NP_001038058.1 (myozenin-2) in Sus scrofa

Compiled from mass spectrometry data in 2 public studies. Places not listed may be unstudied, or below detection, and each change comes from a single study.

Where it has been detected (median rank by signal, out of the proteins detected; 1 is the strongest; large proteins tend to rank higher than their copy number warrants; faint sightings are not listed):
- heart	#78 of 1300 (2 studies, 61 to 96)
- skeletal muscle	#260 of 1800 (2 studies, 190 to 330)
- skeletal muscle (thigh)	#260 of 1700 (1 study)
- skeletal muscle (upper arm)	#290 of 1600 (1 study)
- biceps femoris muscle	#590 of 910 (1 study)
- triceps brachii muscle	#640 of 950 (1 study)